== Trypanosoma cruzi RNA ligase (ATP) (Tc00.1047053511585.20) ==

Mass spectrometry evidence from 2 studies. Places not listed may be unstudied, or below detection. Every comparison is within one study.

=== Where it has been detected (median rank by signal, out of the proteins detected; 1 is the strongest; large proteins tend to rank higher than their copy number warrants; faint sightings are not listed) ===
  epimastigotes  #1100 of 7500 (1 study)
  cultured cells  #780 of 3200 (1 study)
  amastigotes  #1200 of 4700 (1 study)
  cultured cells (Trypanosoma cruzi with Rattus norvegicus)  #1700 of 3100 (1 study)
  trypomastigotes  #1800 of 3400 (1 study)

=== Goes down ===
  metacyclic trypomastigotes vs epimastigotes — Trypanosoma cruzi Sylvio X10 metacyclic trypomastigotes purified from culture vs Trypanosoma cruzi Sylvio X10 epimastigotes from axenic culture — 2.3x (n=4)
  amastigotes vs epimastigotes — Trypanosoma cruzi Sylvio X10 amastigotes purified from infected H9-C2 cardiomyocyte cultures vs Trypanosoma cruzi Sylvio X10 epimastigotes from axenic culture — 3x (n=4)
  cell-derived trypomastigotes vs epimastigotes — Trypanosoma cruzi Sylvio X10 cell culture-derived trypomastigotes from infected H9-C2 cardiomyocyte cultures vs Trypanosoma cruzi Sylvio X10 epimastigotes from axenic culture — 2.7x (n=4)